== Serum lipid withdrawal in mouse pancreatic cancer cells grown in tumour interstitial fluid medium ==

Mouse KrasG12D; Trp53-null pancreatic ductal adenocarcinoma cells cultured in TIFM, a medium that reproduces nutrient levels of pancreatic tumour interstitial fluid including low arginine, were given chemically delipidated serum for 24 hours and compared with cells on normal serum. Low arginine is proposed to dampen SREBP1 and de novo fatty acid synthesis, so these cells may be less able to compensate for the loss of serum lipids.

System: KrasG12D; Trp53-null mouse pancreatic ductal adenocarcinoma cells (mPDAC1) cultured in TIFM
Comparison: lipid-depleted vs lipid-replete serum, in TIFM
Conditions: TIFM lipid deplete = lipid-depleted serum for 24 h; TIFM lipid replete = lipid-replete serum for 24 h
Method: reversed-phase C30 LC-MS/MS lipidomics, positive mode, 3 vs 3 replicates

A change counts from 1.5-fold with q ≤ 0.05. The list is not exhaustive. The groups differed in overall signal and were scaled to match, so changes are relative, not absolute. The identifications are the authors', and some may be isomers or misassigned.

Of 705 compounds tested, 93 were higher and 225 lower in “TIFM lipid deplete” than in “TIFM lipid replete”.

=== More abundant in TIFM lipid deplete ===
PE 32:2; 15-fold, 3/3 agree
PC 29:2; 15-fold, 3/3 agree
PE 18:3_18:2; 9.6-fold, 3/3 agree
PC 28:1; 8.7-fold, 3/3 agree
PC 16:1_16:1; 8.1-fold, 3/3 agree
PE O-16:1_18:3; 6.5-fold, 3/3 agree
PC 33:6; 6.4-fold, 2/2 agree
PC 44:1; 6.3-fold, 3/3 agree
PE 32:1; 5.6-fold, 3/3 agree
PE 38:7; 5.2-fold, 3/3 agree
PC 31:3; 5.1-fold, 3/3 agree
PC 30:1; 5.1-fold, 3/3 agree
PE 34:2; 4.9-fold, 3/3 agree
PE 20:4_16:1; 4.6-fold, 3/3 agree
PE 38:8; 4.4-fold, 3/3 agree
PE P-16:0_16:1; 4.3-fold, 3/3 agree
PC 31:1; 4.2-fold, 3/3 agree
LPE 18:0; 4-fold, 3/3 agree
LPE 18:1; 4-fold, 3/3 agree
PE 38:6; 3.9-fold, 3/3 agree
PC O-32:3; 3.8-fold, 3/3 agree
PE 34:4; 3.7-fold, 3/3 agree
LPE 20:3; 3.7-fold, 3/3 agree
PC 29:0; 3.6-fold, 3/3 agree
PC 14:0_14:0; 3.5-fold, 3/3 agree
PC O-33:1; 3.5-fold, 3/3 agree
PC 44:2; 3.3-fold, 3/3 agree
PC 33:1; 3.1-fold, 3/3 agree
PE 38:1; 3-fold, 3/3 agree
PC 33:4; 3-fold, 3/3 agree
PE P-16:0_16:0; 2.9-fold, 3/3 agree
PE 36:4; 2.9-fold, 3/3 agree
LPC 20:1; 2.8-fold, 3/3 agree
MG O-24:6; 2.8-fold, 3/3 agree
PC O-31:0; 2.8-fold, 3/3 agree
PC 14:0_15:1; 2.8-fold, 3/3 agree
PE P-18:0/18:1; 2.7-fold, 3/3 agree
PC 32:2; 2.7-fold, 3/3 agree
LPE 22:5; 2.7-fold, 3/3 agree
PE 18:2_20:4; 2.7-fold, 3/3 agree
PE O-14:1_18:2; 2.7-fold, 3/3 agree
SM 44:1;O2; 2.7-fold, 3/3 agree
PE 33:1; 2.6-fold, 3/3 agree
PE P-18:1_16:1; 2.6-fold, 3/3 agree
PE 20:0_20:4; 2.6-fold, 3/3 agree
LPE 19:1; 2.6-fold, 3/3 agree
PC 35:6; 2.6-fold, 3/3 agree
PE 18:1_20:5; 2.6-fold, 3/3 agree
SM 22:1;O3; 2.6-fold, 3/3 agree
PE O-18:1_20:3; 2.6-fold, 3/3 agree
PE P-18:0_20:3; 2.6-fold, 3/3 agree
PC O-38:2; 2.6-fold, 3/3 agree
HexCer 44:1;O2; 2.5-fold, 3/3 agree
PE 20:5_16:0; 2.5-fold, 3/3 agree
DG O-16:0_22:5; 2.5-fold, 3/3 agree
LPE 20:5; 2.5-fold, 3/3 agree
LPE 22:4; 2.5-fold, 3/3 agree
PE 34:1; 2.5-fold, 3/3 agree
PE P-16:0_18:2; 2.4-fold, 3/3 agree
PE 38:2; 2.4-fold, 3/3 agree
PE O-36:5; 2.4-fold, 3/3 agree
PC 40:0; 2.4-fold, 3/3 agree
PE P-18:0_16:1; 2.4-fold, 3/3 agree
PC 19:0_18:1; 2.4-fold, 3/3 agree
PA O-18:2_18:1; 2.4-fold, 3/3 agree
PC 16:1_18:1; 2.4-fold, 3/3 agree
PA O-16:2_20:3; 2.4-fold, 3/3 agree
SM 39:1;O3; 2.4-fold, 3/3 agree
PE 42:6; 2.3-fold, 3/3 agree
HexCer 18:1;O2/24:0; 2.3-fold, 3/3 agree
PE 42:1; 2.3-fold, 3/3 agree
SM 41:3;O2; 2.3-fold, 3/3 agree
PA O-22:3_18:1; 2.3-fold, 3/3 agree
PC 37:8; 2.3-fold, 3/3 agree
HexCer 18:1;O2/18:4; 2.3-fold, 3/3 agree
Hex2Cer 18:1;O2/16:0; 2.3-fold, 3/3 agree
PC 42:1; 2.3-fold, 3/3 agree
PE O-18:2_20:1; 2.3-fold, 3/3 agree
SM 18:1;O2/16:0; 2.3-fold, 3/3 agree
PE 42:7; 2.2-fold, 3/3 agree
SM 19:2;O2; 2.2-fold, 3/3 agree
SM 18:1;O2/18:3; 2.2-fold, 3/3 agree
PE P-17:0_18:1; 2.2-fold, 3/3 agree
PE 20:4_16:0; 2.2-fold, 3/3 agree
PE P-18:0/16:0; 2.2-fold, 3/3 agree
PE 42:5; 2.2-fold, 3/3 agree
HexCer 20:1;O2/24:1; 2.2-fold, 3/3 agree
Hex2Cer 18:1;O2/24:0; 2.2-fold, 3/3 agree
PE P-16:0/20:3; 2.1-fold, 3/3 agree
PA O-4:0_15:0; 2.1-fold, 3/3 agree
PC 36:5; 2.1-fold, 3/3 agree
PE 38:5; 2.1-fold, 3/3 agree
PE 35:2; 2.1-fold, 3/3 agree

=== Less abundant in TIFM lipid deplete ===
TG 22:6_37:3; 190-fold, 3/3 agree
TG 16:1_22:5_24:6; 130-fold, 3/3 agree
TG 22:6_34:4; 83-fold, 3/3 agree
TG 18:1_22:4_22:5; 62-fold, 3/3 agree
TG 18:1_20:3_22:5; 62-fold, 3/3 agree
TG 16:1_22:4_22:5; 55-fold, 3/3 agree
TG 18:2_20:3_20:4; 48-fold, 3/3 agree
TG 18:0_22:4_22:5; 44-fold, 3/3 agree
TG 20:3_22:4_22:5; 40-fold, 3/3 agree
TG 18:1_22:3_22:4; 38-fold, 3/3 agree
TG 16:2_22:3_22:5; 36-fold, 3/3 agree
TG 20:4_38:4; 36-fold, 3/3 agree
TG 22:6_42:4; 34-fold, 3/3 agree
TG 18:1_18:4_20:4; 34-fold, 3/3 agree
TG 18:1_18:2_22:5; 33-fold, 3/3 agree
PC 39:3; 29-fold, 2/2 agree
TG 18:1_18:3_22:5; 29-fold, 3/3 agree
TG 18:1_20:1_22:5; 28-fold, 3/3 agree
TG 16:2_22:5_26:4; 28-fold, 3/3 agree
TG 18:0_20:4_20:5; 27-fold, 3/3 agree
TG 17:1_18:1_22:3; 27-fold, 3/3 agree
TG 12:1_22:5_23:0; 26-fold, 3/3 agree
TG 19:0_39:6; 26-fold, 3/3 agree
TG 14:1_44:7; 22-fold, 3/3 agree
TG 52:7; 22-fold, 3/3 agree
TG 18:0_18:1_20:4; 22-fold, 3/3 agree
TG O-20:1_16:1_18:1; 22-fold, 3/3 agree
TG 18:0_22:4_22:6; 21-fold, 3/3 agree
TG O-16:0_22:5_22:6; 20-fold, 3/3 agree
TG 12:0_18:1_26:4; 20-fold, 3/3 agree
TG 18:1_18:3_20:4; 20-fold, 3/3 agree
TG 14:1_20:4_21:1; 19-fold, 3/3 agree
TG 17:0_18:1_20:3; 19-fold, 3/3 agree
TG 14:1_18:1_22:6; 18-fold, 3/3 agree
TG 18:0_18:0_22:5; 18-fold, 3/3 agree
TG 18:1_19:0_20:4; 17-fold, 3/3 agree
TG 14:1_20:4_22:1; 16-fold, 3/3 agree
TG 18:1_20:4_24:1; 16-fold, 3/3 agree
TG 18:1_20:0_22:6; 15-fold, 3/3 agree
TG 16:0_18:2_20:4; 15-fold, 3/3 agree
TG 18:1_22:5_24:0; 15-fold, 3/3 agree
TG 22:6_40:1; 15-fold, 3/3 agree
TG 18:1_18:3_22:1; 14-fold, 3/3 agree
TG 22:5_40:2; 14-fold, 3/3 agree
TG 15:0_18:1_20:4; 13-fold, 3/3 agree
TG 16:0_22:6_24:1; 13-fold, 3/3 agree
TG 22:4_37:1; 13-fold, 3/3 agree
TG 18:1_20:0_22:4; 12-fold, 3/3 agree
TG 18:1_22:6_24:0; 12-fold, 3/3 agree
TG 18:1_19:0_20:3; 12-fold, 3/3 agree
TG 16:0_18:0_22:6; 12-fold, 3/3 agree
TG 18:1_20:1_22:4; 12-fold, 3/3 agree
TG 22:4_42:1; 12-fold, 3/3 agree
TG 13:1_16:0_24:2; 12-fold, 3/3 agree
TG 18:1_22:5_24:1; 12-fold, 3/3 agree
TG 16:0_18:0_20:4; 11-fold, 3/3 agree
TG 14:1_20:0_20:3; 11-fold, 3/3 agree
CE 24:6; 11-fold, 3/3 agree
TG 18:1_18:3_20:1; 11-fold, 3/3 agree
TG 7:0_20:3_29:1; 10-fold, 3/3 agree
TG 13:1_18:1_23:2; 10-fold, 3/3 agree
TG 16:0_20:3_22:1; 9.2-fold, 3/3 agree
TG 14:0_16:0_22:5; 8.8-fold, 3/3 agree
TG 16:0_17:0_20:4; 8.7-fold, 3/3 agree
TG 18:1_18:1_18:1; 8.6-fold, 3/3 agree
TG 17:1_18:1_20:1; 8.5-fold, 3/3 agree
TG 16:0_20:1_22:5; 8.5-fold, 3/3 agree
TG 17:1_18:1_18:1; 8.3-fold, 3/3 agree
TG 14:0_18:1_24:3; 8.3-fold, 3/3 agree
TG 19:1_35:4; 8-fold, 3/3 agree
TG 18:2_20:2_20:3; 8-fold, 3/3 agree
TG 22:6_40:0; 7.9-fold, 3/3 agree
TG 18:1_18:1_26:3; 7.8-fold, 3/3 agree
TG 13:0_16:0_22:3; 7.8-fold, 3/3 agree
TG O-20:1_16:1_22:5; 7.8-fold, 3/3 agree
TG 16:1_16:1_18:3; 7.4-fold, 3/3 agree
TG 12:0_18:3_20:0; 7.3-fold, 3/3 agree
TG 18:0_18:1_18:2; 6.9-fold, 3/3 agree
TG 18:1_18:2_22:1; 6.6-fold, 3/3 agree
TG 17:1_18:1_24:1; 6.6-fold, 3/3 agree
TG 14:0_18:0_20:3; 6.6-fold, 3/3 agree
TG 12:0_22:4_24:0; 6.4-fold, 3/3 agree
TG 18:2_20:2_24:0; 6.3-fold, 3/3 agree
TG O-16:1_22:3_22:4; 6.3-fold, 3/3 agree
TG 14:0_16:1_22:6; 6.1-fold, 3/3 agree
TG 16:3_18:0_20:0; 6.1-fold, 3/3 agree
TG 17:0_18:1_18:1; 6-fold, 3/3 agree
TG O-13:0_19:1_22:5; 6-fold, 3/3 agree
TG O-29:4_7:0_16:1; 5.9-fold, 3/3 agree
TG 16:0_17:1_18:1; 5.7-fold, 3/3 agree
TG 16:1_17:1_18:1; 5.7-fold, 3/3 agree
TG 18:1_18:1_20:5; 5.6-fold, 3/3 agree
CE 26:5; 5.5-fold, 3/3 agree
TG O-16:0_22:5_22:5; 5.3-fold, 3/3 agree
TG 18:4_19:0_19:0; 5.3-fold, 3/3 agree
TG 15:0_19:1_21:1; 5.2-fold, 3/3 agree
TG O-18:1_16:0_16:3; 5.2-fold, 3/3 agree
TG 16:0_18:1_18:1; 5.1-fold, 3/3 agree
TG 18:0_18:0_20:3; 5-fold, 3/3 agree
TG O-16:0_18:1_22:1; 4.9-fold, 3/3 agree
TG O-18:0_14:1_16:1; 4.7-fold, 3/3 agree
TG O-16:0_18:1_20:1; 4.7-fold, 3/3 agree
TG 16:0_18:3_20:0; 4.7-fold, 2/2 agree
TG 18:0_18:1_18:3; 4.5-fold, 3/3 agree
TG P-14:2_18:1_22:0; 4.5-fold, 3/3 agree
TG O-16:0_22:4_22:5; 4.5-fold, 3/3 agree
PC O-37:7; 4.3-fold, 3/3 agree
TG 16:0_16:1_21:0; 4.3-fold, 3/3 agree
TG O-18:0_18:0_22:5; 4.2-fold, 3/3 agree
PC O-42:6; 4.2-fold, 3/3 agree
TG 12:0_16:3_20:0; 4.1-fold, 3/3 agree
TG 16:1_18:0_18:3; 4.1-fold, 3/3 agree
CE 24:3; 4.1-fold, 3/3 agree
PC O-37:9; 4-fold, 2/2 agree
TG 15:0_20:1_22:1; 4-fold, 3/3 agree
CE 24:4; 3.9-fold, 3/3 agree
TG 14:0_17:1_18:1; 3.9-fold, 3/3 agree
TG 16:1_18:1_26:1; 3.7-fold, 3/3 agree
TG O-18:0_16:1_18:1; 3.7-fold, 3/3 agree
TG 20:1_36:2; 3.7-fold, 3/3 agree
TG O-32:1_22:6; 3.7-fold, 3/3 agree
TG 18:0_18:1_19:0; 3.7-fold, 3/3 agree
TG 12:1_18:1_22:0; 3.6-fold, 3/3 agree
TG O-22:1_12:1_16:0; 3.6-fold, 3/3 agree
TG 16:0_18:1_20:1; 3.6-fold, 3/3 agree
TG 16:0_17:0_18:1; 3.6-fold, 3/3 agree
TG 18:1_20:0_20:2; 3.6-fold, 3/3 agree
TG O-16:1_14:0_16:0; 3.5-fold, 3/3 agree
TG 16:0_16:0_17:1; 3.5-fold, 3/3 agree
TG 16:0_20:3_24:0; 3.4-fold, 3/3 agree
TG 16:1_16:1_18:1; 3.4-fold, 3/3 agree
TG O-12:0_22:1_22:6; 3.3-fold, 3/3 agree
TG 16:0_18:0_19:1; 3.3-fold, 3/3 agree
CE 22:5; 3.3-fold, 3/3 agree
TG O-18:1_18:1_22:6; 3.2-fold, 3/3 agree
TG O-18:0_14:0_22:5; 3.2-fold, 3/3 agree
DG 18:1_22:6; 3.2-fold, 3/3 agree
PC O-38:7; 3.1-fold, 3/3 agree
TG 20:0_20:1_20:3; 3.1-fold, 3/3 agree
CE 22:4; 3.1-fold, 3/3 agree
TG 16:1_16:1_17:1; 3.1-fold, 3/3 agree
PC O-18:4/20:3; 3-fold, 3/3 agree
TG 12:0_16:0_21:1; 3-fold, 3/3 agree
TG 16:0_18:1_25:1; 3-fold, 3/3 agree
TG 18:2_22:6_24:1; 3-fold, 3/3 agree
TG O-16:0_16:0_20:4; 3-fold, 3/3 agree
PC O-37:6; 2.9-fold, 3/3 agree
TG 18:0_18:0_20:4; 2.8-fold, 3/3 agree
TG O-16:0_18:1_22:4; 2.8-fold, 3/3 agree
TG 16:0_16:0_18:1; 2.8-fold, 3/3 agree
TG 18:0_18:1_20:1; 2.7-fold, 3/3 agree
PC O-42:5; 2.7-fold, 3/3 agree
TG 18:0_20:0_20:4; 2.7-fold, 3/3 agree
TG O-14:0_18:0_22:4; 2.7-fold, 3/3 agree
TG O-10:0_16:0_24:1; 2.7-fold, 3/3 agree
PC O-39:5; 2.6-fold, 3/3 agree
TG O-9:0_16:0_29:1; 2.6-fold, 3/3 agree
TG O-14:0_18:1_20:0; 2.6-fold, 3/3 agree
TG 16:0_16:0_17:0; 2.6-fold, 3/3 agree
TG 16:0_18:0_23:1; 2.5-fold, 3/3 agree
TG 18:0_18:2_20:0; 2.5-fold, 3/3 agree
TG O-32:0_22:6; 2.5-fold, 3/3 agree
TG O-16:0_16:0_16:1; 2.4-fold, 3/3 agree
Cholesterol; 2.4-fold, 3/3 agree
TG 18:0_18:0_24:2; 2.4-fold, 3/3 agree
TG O-38:3_16:0; 2.4-fold, 3/3 agree
TG 16:0_18:0_18:3; 2.4-fold, 3/3 agree
PC 20:4_17:0; 2.4-fold, 3/3 agree
CE 18:3; 2.3-fold, 3/3 agree
PC O-33:0; 2.3-fold, 3/3 agree
CE 22:6; 2.3-fold, 3/3 agree
TG 15:0_16:0_16:1; 2.2-fold, 3/3 agree
TG 12:0_18:0_22:1; 2.2-fold, 3/3 agree
CE 17:1; 2.2-fold, 3/3 agree
PC O-40:7; 2.2-fold, 3/3 agree
TG O-16:0_16:0_18:3; 2.2-fold, 3/3 agree
TG O-43:7_15:0; 2.2-fold, 3/3 agree
TG 18:0_36:3; 2.2-fold, 3/3 agree
PE O-40:6; 2.2-fold, 3/3 agree
PC 30:3; 2.1-fold, 3/3 agree
TG O-18:0_16:0_22:4; 2.1-fold, 3/3 agree
PC 40:7; 2.1-fold, 3/3 agree
CE 22:3; 2.1-fold, 3/3 agree
TG 14:0_15:0_18:0; 2.1-fold, 3/3 agree
PC 44:12; 2.1-fold, 3/3 agree
SM 52:2;O3; 2.1-fold, 3/3 agree
TG O-20:0_16:2_18:1; 2.1-fold, 3/3 agree
PC O-38:5; 2.1-fold, 3/3 agree
PC O-40:6; 2-fold, 3/3 agree
PC 35:4; 2-fold, 3/3 agree
PC O-34:5; 2-fold, 3/3 agree
CE 20:3; 2-fold, 3/3 agree
PC P-18:4/16:0; 2-fold, 3/3 agree
TG O-16:0_18:0_20:4; 1.9-fold, 3/3 agree
PC O-35:4; 1.9-fold, 3/3 agree
TG 14:0_16:1_18:1; 1.9-fold, 3/3 agree
TG 12:0_18:0_19:0; 1.9-fold, 3/3 agree
Cer 18:2;O2/23:0; 1.8-fold, 3/3 agree
TG 54:1; 1.8-fold, 3/3 agree
SM 52:3;O3; 1.8-fold, 3/3 agree
PC 16:0_22:6; 1.8-fold, 3/3 agree
TG 18:0_34:2; 1.8-fold, 3/3 agree
TG 14:0_16:0_18:1; 1.8-fold, 3/3 agree
PC 42:9; 1.8-fold, 3/3 agree
Cer 18:1;O2/15:0; 1.7-fold, 3/3 agree
CE 18:2; 1.7-fold, 3/3 agree
Cer 18:1;O2/17:0; 1.7-fold, 3/3 agree
TG 16:0_18:0_20:1; 1.7-fold, 3/3 agree
LPC 20:5; 1.7-fold, 3/3 agree
PC 44:10; 1.7-fold, 3/3 agree
Cer 18:1;O2/23:1; 1.7-fold, 3/3 agree
CE 16:1; 1.7-fold, 3/3 agree
Cer 18:2;O2/16:0; 1.6-fold, 3/3 agree
TG O-18:0_14:0_14:0; 1.6-fold, 3/3 agree
PC 22:5_18:0; 1.6-fold, 3/3 agree
TG 18:0_34:1; 1.6-fold, 3/3 agree
Cer 16:1;O2/16:0; 1.6-fold, 3/3 agree
TG 16:1_20:0_20:0; 1.6-fold, 3/3 agree
Cer 18:1;O2/18:0; 1.6-fold, 3/3 agree
PC 42:10; 1.6-fold, 3/3 agree
PC O-42:4; 1.6-fold, 3/3 agree
PC O-36:5; 1.6-fold, 3/3 agree
CE 18:1; 1.5-fold, 3/3 agree
PC P-15:2_22:6; 1.5-fold, 3/3 agree
PC O-36:6; 1.5-fold, 3/3 agree

Triacylglycerols carrying polyunsaturated chains such as 22:4, 22:5 and 22:6 dominate the decreases, many by tens of fold, pointing to depletion of stored lipid. Increases are mainly phosphatidylethanolamines and phosphatidylcholines, along with lysophosphatidylethanolamines such as LPE 18:0 and LPE 18:1.